== Homo sapiens Cullin-associated NEDD8-dissociated protein 2 (CAND2) [O75155] ==

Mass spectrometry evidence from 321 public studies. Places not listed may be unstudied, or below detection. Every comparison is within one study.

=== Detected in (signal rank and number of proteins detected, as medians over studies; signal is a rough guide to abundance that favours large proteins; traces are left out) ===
* soleus muscle: #560 of 4700 (2 studies, 540 to 580)
* skeletal muscle: #580 of 2100 (17 studies, middle half 430 to 650)
* type 2 skeletal muscle fibers: #640 of 1900 (1 study)
* skeletal muscle fibers: #680 of 2200 (7 studies, 310 to 910)
* lymphoma cell lines: #1400 of 9100 (1 study)
* left atrium: #1100 of 5300 (1 study)
* heart left ventricle: #880 of 3100 (5 studies, 650 to 1700)
* D283 Med cells: #1600 of 9600 (1 study)
* testis: #1000 of 3900 (2 studies, 550 to 1500)
* left ventricle: #1200 of 5000 (5 studies, 770 to 1800)
* right atrium: #1200 of 5200 (2 studies, 1000 to 1400)
* type 1 skeletal muscle fibers: #770 of 1900 (1 study)
* stem cell-derived cardiomyocyte aggregates: #1200 of 4000 (1 study)
* iPSC-derived cardioids: #1300 of 4600 (1 study)
* B-ALL cells: #870 of 1800 (1 study)
* NLF cells: #1200 of 3600 (1 study)
* blastocyst: #1600 of 5800 (1 study)
* right atrial appendage: #1300 of 3900 (1 study)
* cardiac microtissue: #1200 of 3300 (1 study)
* muscle-tendon tissue: #1300 of 3000 (1 study)
* heart: #1500 of 4200 (3 studies, 1300 to 2000)
* SaOS-2 cells: #1700 of 5400 (2 studies, 1400 to 2000)
* MEL202 R625G-DEG cells: #2100 of 7900 (1 study)
* Purkinje cells: #1400 of 3400 (1 study)
* HFFF2 cells (Homo sapiens with Human betaherpesvirus 5): #2100 of 6800 (1 study)
* right ventricle myocardium: #1300 of 2600 (1 study)
* NBL-S cells: #1600 of 3900 (1 study)
* myocardium: #1400 of 2800 (1 study)
* fibroblasts (Homo sapiens with Murine respirovirus): #2400 of 7300 (1 study)
* MRC-5 cells: #2200 of 5900 (1 study)
* HFFF-TERT fibroblasts (Homo sapiens with Human betaherpesvirus 5): #2400 of 7000 (2 studies, 2000 to 2800)
* endometrium: #1800 of 4000 (1 study)
* bronchial epithelial cells: #1800 of 3700 (1 study)
* HFFF2 cells: #2500 of 6700 (1 study)
* retinal pigment epithelium: #2600 of 7100 (1 study)
* K029A cells: #2400 of 6300 (1 study)
* iPSC-derived cardiomyocytes: #2100 of 4600 (6 studies, 940 to 6000)
* medulla oblongata: #1700 of 2900 (1 study)
* thoracic aorta: #2600 of 6800 (1 study)
* MKL-1 cells (Homo sapiens with Merkel cell polyomavirus): #1900 of 3900 (1 study)
* prefrontal cortex: #2900 of 8500 (1 study)
* left ventricle myocardium: #1600 of 2700 (2 studies, 1400 to 1900)
* QBI-293 cells: #2600 of 7000 (1 study)
* NB1 cells: #2900 of 8300 (2 studies, 2600 to 3200)
* tumor pericytes: #2400 of 5600 (1 study)
* A2780 cells: #2700 of 7300 (3 studies, 1300 to 3100)
* iPSC-derived neuronal cells: #2800 of 7600 (1 study)
* A1847 cells: #2200 of 4400 (1 study)
* cerebellum: #2000 of 3900 (1 study)
* 92-1 cells: #1800 of 2900 (1 study)
* brainstem organoids: #1800 of 3000 (1 study)
* MRC-5 cells (Homo sapiens with Simian adenovirus Y25 with Severe acute respiratory syndrome coronavirus 2): #2600 of 5900 (1 study)
* HEK293T cells: #2600 of 6300 (28 studies, middle half 2100 to 3100)
* temporal lobe: #2100 of 3800 (1 study)
* cardiac organoids: #2400 of 5200 (2 studies, 1500 to 3400)
* interventricular septum: #2500 of 5400 (1 study)
* pancreatic islets: #2800 of 6900 (1 study)
* brain: #2600 of 5700 (2 studies, 2000 to 3200)
* HUVEC-CS cells: #2700 of 5900 (1 study)
* OVCAR-8 cells: #2800 of 6300 (2 studies, 2600 to 2900)
* occipital cortex: #2100 of 3800 (1 study)
* iPSC-derived myoblasts: #2700 of 5700 (1 study)
* NALM-6 cells: #3200 of 8100 (1 study)
* cerebral organoids: #3100 of 7500 (3 studies, 1800 to 3900)
* HFFF-TERT fibroblasts: #3000 of 6900 (2 studies, 2900 to 3100)
* white matter: #3000 of 6900 (1 study)
* glioblastoma: #3300 of 8300 (2 studies, 3200 to 3500)
* frontal cortex: #2200 of 3300 (1 study)
* Mast97 cells: #3500 of 8700 (1 study)
* KCNR cells: #3500 of 8700 (1 study)
* HFFF-TERT fibroblasts (Homo sapiens with Vaccinia virus): #3100 of 6900 (2 studies, 3000 to 3200)
* pluripotent stem cells: #2800 of 5600 (1 study)
* SK-N-BE(2) cells: #3300 of 7600 (1 study)
* dentate gyrus: #2700 of 4900 (1 study)
* parietal cortex: #2300 of 3700 (1 study)
* pancreatic neuroendocrine neoplasm: #3200 of 7000 (1 study)
* HUVEC: #3600 of 8900 (2 studies, 3400 to 3900)
* substantia nigra: #2800 of 5200 (1 study)
* iPSC-derived neural cells: #3600 of 8300 (1 study)
* MAST109 cells: #3700 of 8700 (1 study)
* fibroblasts: #3400 of 7000 (2 studies, 2500 to 4200)
* premotor cortex: #2400 of 3700 (1 study)
* iPSC-derived astrocytes: #3400 of 6800 (2 studies, 3200 to 3500)
* H460 cells: #3300 of 6500 (1 study)
* temporal cortex: #2900 of 4800 (2 studies, 2600 to 3100)
* femoral artery: #2500 of 3600 (1 study)
* HEK293 Flp-In cells: #3800 of 8400 (1 study)
* Jurkat cells: #3600 of 7500 (7 studies, 2500 to 5900)
* CHME3 cells: #2600 of 3800 (1 study)
* K562 cells: #3600 of 7000 (14 studies, middle half 3300 to 3800)
* hippocampal graft (Homo sapiens with Mus musculus): #3700 of 7600 (1 study)
* induced neurons: #3700 of 7600 (3 studies, 1700 to 5200)
* pancreatic cancer cells: #2700 of 4000 (1 study)
* CaOV3 cells: #3100 of 5000 (1 study)
* HEK293 cells: #3700 of 7100 (27 studies, middle half 2900 to 4000)
* embryoid bodies: #4200 of 9500 (1 study)
* iPSC-derived astrocytes (Homo sapiens with JC polyomavirus): #3800 of 7600 (1 study)
* diffuse intrinsic pontine glioma cells: #2800 of 4100 (1 study)
* iPSC-derived dopaminergic neurons: #4100 of 8800 (1 study)
* WaGa cells (Homo sapiens with Merkel cell polyomavirus): #2800 of 4000 (1 study)
* fibroblasts (Homo sapiens with human cytomegalovirus): #3600 of 6600 (1 study)
* kidney endothelial cells: #4100 of 8500 (1 study)
* embryonic stem cells: #4000 of 8100 (4 studies, 3500 to 5600)
* induced pluripotent stem cells: #4000 of 8000 (9 studies, middle half 3400 to 4700)
* telencephalic organoids: #3400 of 5900 (1 study)
* lentoid bodies: #4200 of 8700 (1 study)
* 293T cells: #3900 of 7600 (1 study)
* 293T cells (Homo sapiens with Severe acute respiratory syndrome coronavirus 2): #4000 of 7600 (1 study)
* differentiated neural progenitor cells: #3500 of 5900 (1 study)
* entorhinal cortex: #3200 of 4800 (1 study)
* HEK293A cells: #3000 of 4400 (1 study)
* HAP1 cells: #3900 of 7100 (10 studies, middle half 2500 to 4200)
* GSC456 glioblastoma stem cells: #3900 of 7000 (1 study)
* SH-SY5Y cells: #4300 of 8700 (7 studies, 1100 to 5600)
* umbilical vein endothelial cells: #3500 of 5900 (2 studies, 3100 to 4000)
* PC-3 cells: #4400 of 9000 (1 study)
* hTERT RPE-1 cells: #4100 of 7800 (2 studies, 3600 to 4600)
* adrenal gland: #3900 of 6900 (2 studies, 3100 to 4700)
* HEK293T cells (Homo sapiens with Severe acute respiratory syndrome coronavirus 2): #3400 of 5200 (1 study)
* Flp-In 293 cells: #4100 of 7700 (1 study)
* aortic endothelial cells: #4400 of 8600 (1 study)
* medulloblastoma: #4100 of 7700 (2 studies, 3600 to 4600)
* aortic smooth muscle cells: #3400 of 5300 (1 study)
* fibroblasts (Homo sapiens with Human betaherpesvirus 5): #4000 of 6900 (1 study)
* midbrain organoids: #3800 of 6300 (1 study)
* neural progenitor cells: #4100 of 7500 (2 studies, 3800 to 4500)
* cancer cell lines: #4100 of 7300 (1 study)
* JeKo-1 cells: #3600 of 5500 (1 study)
* cardiac endothelial cells: #4500 of 8400 (1 study)
* OPM-2 cells: #4400 of 8100 (1 study)
* iPSC-derived cardiac cells: #4100 of 6800 (1 study)
* iPSC-derived neurons: #4500 of 8200 (2 studies, 3500 to 5400)
* cerebral cortex: #3700 of 5500 (2 studies, 3600 to 3700)
* Huh7 cells: #4900 of 9800 (3 studies, 4800 to 5600)
* iPSC-derived retinal pigment epithelium: #4400 of 7600 (1 study)
* brain endothelial cells: #4700 of 8500 (1 study)
* HFFF-TERT fibroblasts (Homo sapiens with human cytomegalovirus): #3800 of 5800 (1 study)
* Ewing sarcoma xenograft tumors (Homo sapiens with Mus musculus): #3800 of 5600 (1 study)
* mesangial cells: #4200 of 6800 (1 study)
* liver endothelial cells: #4700 of 8400 (1 study)
* neural stem cells: #4700 of 8400 (2 studies, 4400 to 4900)
* COR-L24 cells: #4700 of 8500 (1 study)
* NCI-H660 cells: #5000 of 9500 (1 study)
* Merkel cell carcinoma xenograft tumor (Homo sapiens with Mus musculus): #5300 of 11000 (1 study)
* medulloblastoma tumor: #4700 of 8300 (1 study)
* DAOY cells: #4300 of 7000 (1 study)
* H1299 cells: #4600 of 7500 (2 studies, 4100 to 5000)
* mobilized peripheral blood CD34+ cells: #4800 of 8300 (1 study)
* osteosarcoma cells: #4500 of 7100 (1 study)
* hESC-derived organoids: #4500 of 7200 (1 study)
* giant cell tumor of bone cells: #4500 of 7000 (1 study)
* TT cells: #4900 of 8100 (1 study)
* THP-1 cells: #4300 of 6200 (5 studies, 3300 to 4300)
* iPSC-derived midbrain dopaminergic neurons: #4500 of 6800 (2 studies, 4400 to 4700)
* liver: #4800 of 7500 (2 studies, 4700 to 4900)
* THP-1 macrophages (Homo sapiens with Vaccinia virus): #4700 of 7200 (1 study)
* Ishikawa cells: #4600 of 6800 (1 study)
* Huh7 cells (Homo sapiens with Severe acute respiratory syndrome coronavirus 2): #4900 of 7600 (1 study)
* T-REx-293 cells: #5400 of 8900 (1 study)
* THP-1 macrophages: #4800 of 7100 (1 study)
* leukemic stem/progenitor cells: #5100 of 7800 (1 study)
* trophectoderm-like cells: #5400 of 8600 (1 study)
* osteoblasts: #4900 of 7100 (1 study)
* synovial membrane: #4800 of 7000 (1 study)
* lung endothelial cells: #5400 of 8500 (1 study)
* Flp-In T-REx 293 cells: #5500 of 8300 (1 study)
* foreskin fibroblasts: #5800 of 9000 (1 study)
* HCT116 cells: #5600 of 8300 (2 studies, 4100 to 7100)
* 1321N1 cells: #6500 of 11000 (1 study)

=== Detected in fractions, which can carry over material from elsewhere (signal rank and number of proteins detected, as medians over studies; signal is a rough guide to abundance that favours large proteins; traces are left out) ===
* MDA-MB-231 cells, extracellular vesicles: #250 of 2000 (1 study)
* HBEC34-KT cells, culture medium: #790 of 5000 (1 study)
* HEK293T cells, microsomes: #1200 of 6400 (1 study)
* angular gyrus, sarkosyl-insoluble fraction: #1900 of 7500 (1 study)

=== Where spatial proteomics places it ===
* cytosol (UniProt gives nucleus): NCI-H1568 cells, NCI-H727 cells, Flp-In 293 cells, HEK293 cells, SGBS adipocytes, SGBS preadipocytes, iNeurons, iPSC-CMs

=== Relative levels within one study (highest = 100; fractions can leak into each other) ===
* BT-549 cells 100, HCC1187 cells 52, HCC70 cells 47, HCC1937 cells 27, down to LCC2 cells 19
* HCC38 cells 100, MDA-MB-157 cells 79, CAL-51 cells 72, T47D cells 43, down to BT-20 cells 21
* A3 cells 100, REH cells 99, Jurkat cells 87, MHH-CALL-2 cells 68, down to RPMI-8402 cells 9
* HEK293T cells 100, RPE1 cells 73, HCT116 cells 19, U2OS cells 15
* Jurkat cells 100, HEK293 cells 48, K562 cells 45, RKO cells 12, down to GAMG cells 2
* fractions of neural stem cells: cytosol 100, whole 84, nucleus 24
* K562 cells 100, MOLM-16 cells 19, NOMO-1 cells 18
* fractions of HEK293T cells: whole 100, microsomes 62, REEP5-positive ER membrane vesicles 44
* fractions of HEK293T cells: whole 100, microsomes 56, SEC61b-positive ER membrane vesicles 54

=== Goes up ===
* SARS-CoV-2 infection (24 h) vs mock, in human Calu-3 cells: 1.3x (n=3)
* ATP5F1B knockout vs wild type, in human HEK293 cells: 1.6x (n=3)
* chronic heat stress 39 °C for 4 days vs 37 °C, Hsp90β knockout, in human HEK293T cells: 1.5x (n=3)
* AIFM1 knockout vs wild type, in AIFM1 complex size-exclusion fractions (100-200 kDa) of lysates from human HEK293T cells: 1.5x (n=4)
* testosterone, follistatin and myokine cocktail combined vs untreated, in human embryonic stem cell-derived skeletal muscle myotubes (GENEA016 line) differentiated in culture: 1.6x (n=3)
* follistatin vs untreated, in human embryonic stem cell-derived skeletal muscle myotubes (GENEA016 line) differentiated in culture: 2.2x (n=3)
* iPSC 201B7 vs parental dermal fibroblasts, in human induced pluripotent stem cells 201B7 vs human dermal fibroblasts HDF1388 in culture: 1.7x (n=3)
* day 60 vs day 5 of maturation, wild type, in human iPSC-derived cardiomyocytes: 19x (n=3)
* day 60 vs day 5 of maturation, cTnC D65A mutant, in human iPSC-derived cardiomyocytes: 39x (n=3)
* LIN28A overexpression vs empty vector, in human K562 cells stably transduced with a lentiviral vector: 1.4x (n=3)
* differentiation day 2 (48 h) vs proliferating myoblasts (day -1), in immortalized human KM155C25 skeletal muscle satellite cells: 2x (n=3)
* differentiation day 3 (72 h) vs proliferating myoblasts (day -1), in immortalized human KM155C25 skeletal muscle satellite cells: 3.2x (n=3)
* differentiation day 4 (96 h) vs proliferating myoblasts (day -1), in immortalized human KM155C25 skeletal muscle satellite cells: 3.6x (n=3)
* day 10 vs day 1 of differentiation, with IGF1, in primary human myotubes differentiated in culture from skeletal muscle myoblasts in serum-free medium: 1.7x (n=4)
* day 18 vs day 0 of neuronal induction, 2D culture, in human ReNcell neural stem cells differentiated into neurons: 1.8x (n=2)
* day 8 vs day 0 of neuronal induction, 3D culture, in human ReNcell neural stem cells differentiated into neurons: 1.6x (n=2)
* day 18 vs day 0 of neuronal induction, 3D culture, in human ReNcell neural stem cells differentiated into neurons: 1.7x (n=2)
* HFrEF without right ventricular dysfunction vs non-failing donor hearts, in right ventricular myocardium of human hearts: 1.8x (n=10)
* palbociclib alone (enlarged) vs palbociclib plus Torin1 for 6 days, in human RPE1 cells arrested in G1 with palbociclib: 2.2x (n=3)
* enlarged cells vs contact-inhibited cells, both in palbociclib for 6 days, in human RPE1 cells arrested in G1 with palbociclib: 2.1x (n=3)

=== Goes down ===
* triple-negative breast tumor vs matched adjacent non-tumor tissue, in surgically resected breast tissue from patients with triple-negative breast cancer: 2x (n=9)
* 1% O2 vs 20% O2 for 7 days, in primary human coronary artery endothelial cells cultured for 7 days: 1.9x (n=5)
* embryoid body differentiation vs undifferentiated stem cells, in embryoid bodies differentiated from human HS980 embryonic stem cells vs human HS980 embryonic stem cells: 1.5x (n=3)
* 5 µM FRB44 vs untreated, in patient-derived GNS166 glioma stem cells cultured as adherent neural stem cell cultures: 1.7x (n=4)
* 5 µM FRB56 vs untreated, in patient-derived GNS166 glioma stem cells cultured as adherent neural stem cell cultures: 2x (n=4)
* PNPLA3-I148M vs wild-type PNPLA3, in human Hep3B hepatoma cells with endogenous PNPLA3 (HiBiT-tagged): 1.4x (n=8)
* PNPLA3-I148M vs wild-type PNPLA3, both treated with oleic acid for 16 h, in human Hep3B hepatoma cells with endogenous PNPLA3 (HiBiT-tagged): 1.4x (n=8)
* Inflachromene (5 days) vs untreated, in proliferative early-passage human IMR90 lung fibroblasts: 1.8x (n=3)
* day 10 of neuronal differentiation vs undifferentiated iPSCs, in human KOLF2.1J iPSCs differentiated into neurons in culture: 2.3x (n=5)
* day 5 vs day 0 of doxycycline-induced NGN3 differentiation, in human NGN3-inducible iPSC-derived neurons (NGN3m line) differentiated in culture: quantified only in Day 0 (n=3)
* day 4 of differentiation vs day 0 iPSCs, in human Ff-I01 iPSCs differentiated into hepatocyte-like cells in 2D culture: 1.9x (n=2)
* day 7 of differentiation vs day 0 iPSCs, in human Ff-I01 iPSCs differentiated into hepatocyte-like cells in 2D culture: 2.5x (n=3)
* day 9 of differentiation vs day 0 iPSCs, in human Ff-I01 iPSCs differentiated into hepatocyte-like cells in 2D culture: 2.5x (n=3)
* day 11 of differentiation vs day 0 iPSCs, in human Ff-I01 iPSCs differentiated into hepatocyte-like cells in 2D culture: 3.1x (n=3); this study has 3 more such comparisons
* C646 (20 µM) vs DMSO, in human Jurkat T cells: quantified only in DMSO (n=3)
* doxycycline-induced CTTN knockdown vs uninduced, in Mel-167 circulating melanoma tumor cell line with doxycycline-inducible CTTN shRNA: 1.6x (n=3)
* DNMT3L knockout vs wild type, in chromatin-enriched fraction of human H9 naive pluripotent stem cells: 2x (n=3)
* day 120 vs day 40 in hSYN1::dTomato+ neurons, in hSYN1::dTomato-positive cells FACS-sorted from telencephalic organoids grown from human H9 dual reporter stem cells: 1.4x (n=3)
* day 59 duct-like organoids vs day 13 pancreatic progenitors, in pancreatic cells differentiated in vitro from human embryonic stem cell line HUES8: 1.6x (n=3)
* 3% FBS vs 10% FBS, both with retinoic acid for 6 days, in human SH-SY5Y neuroblastoma cells: quantified only in high RA d6 (n=3)
* FB23-2 (8 µM, 24 h) vs DMSO, in patient-derived SU-DIPGXIII diffuse midline glioma cells: quantified only in DMSO control (n=3)
* reconditioning with whole blood vs decellularized, in tissue-engineered human veins: 1.4x (n=15)
* etoposide-resistant WERI-ETOR vs parental WERI-RB1, in human WERI-RB1 retinoblastoma cells: 2x (n=5)

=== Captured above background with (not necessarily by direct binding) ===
* FLAG-SPSB1 pull-down vs empty vector pull-down, in anti-FLAG pull-downs from human 293FT cells: 8.5x (n=4)
* 3xFLAG-AMBRA1 pull-down vs 3xFLAG alone, both with pevonedistat, in anti-FLAG pull-downs from human BT-12 atypical teratoid rhabdoid tumor cells: 2.2x (n=5)
* wild-type Sec61b pull-down vs control pull-down, in Sec61b pull-downs from human HEK293 cells: quantified only in Sec61b WT (n=2)
* wild-type Sec61b pull-down with ER stress-inducing drug vs control pull-down, in Sec61b pull-downs from human HEK293 cells: quantified only in Sec61b WT + drug (n=2)
* ZCCHC4-GFP pull-down vs GFP alone, in anti-GFP pull-downs from human HEK293 cells expressing ZCCHC4-GFP vs anti-GFP pull-downs from human HEK293 cells expressing GFP: quantified only in ZCCHC4-GFP (n=6)
* TwinStrep-AMPK alpha1 pull-down vs vector control pull-down, in Strep affinity pull-downs from human HEK293T cells: 21x (n=3)
* FAM134B BiCAP pull-down vs control vector pull-down, both with Torin 1, in anti-GFP BiCAP pull-downs from human HEK293T cells co-expressing V1 and V2 constructs: quantified only in FAM134B Torin (n=3)
* EV RNA-tagged pull-down vs control, 3 h co-incubation, in RNA-binding protein pull-downs from human Jurkat T cells co-incubated with EVs from RBE cells: 7x (n=3)
* EV RNA-tagged pull-down vs control, 5 h co-incubation, in RNA-binding protein pull-downs from human Jurkat T cells co-incubated with EVs from RBE cells: 6.6x (n=3)
* MYB ChIP vs IgG ChIP, both dTAG-treated, in ChIP pull-downs of crosslinked chromatin from human Jurkat cells: quantified only in dTAG MYB (n=4)
* HA-FLAG-CCNF pull-down vs HA-FLAG-TBC1D7 pull-down, in anti-HA pull-downs from human SH-SY5Y cells stably expressing HA-FLAG-tagged proteins: quantified only in CCNF bait (n=3)

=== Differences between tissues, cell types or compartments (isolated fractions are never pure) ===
* blood outgrowth endothelial cells vs umbilical vein endothelial cells, both untreated, in Homo sapiens: 2.5x lower (n=3)
* membrane/organelle fraction vs cytosol, resting cells, in Homo sapiens CD4+ T cells: 3.3x lower (n=3)
* FOXJ1-positive vs FOXJ1-negative epithelium, in laser-microdissected epithelial cells from human fallopian tube lesions and high-grade serous carcinoma: 1.9x higher (n=25)
* microsomes vs cell lysate, in human HEK293T cells expressing cleavable epitope-tagged REEP5: 1.6x lower (n=3)
* microsomes vs cell lysate, in human HEK293T cells expressing cleavable epitope-tagged SEC61b: 1.8x lower (n=3)
* nucleus vs whole cell input, in human neural stem cells: 3.5x lower (n=4)
* nucleus vs cytosol, in human neural stem cells: 4.1x lower (n=4)
* islets vs exocrine tissue, non-pregnant, in Homo sapiens: 3.6x higher (n=6)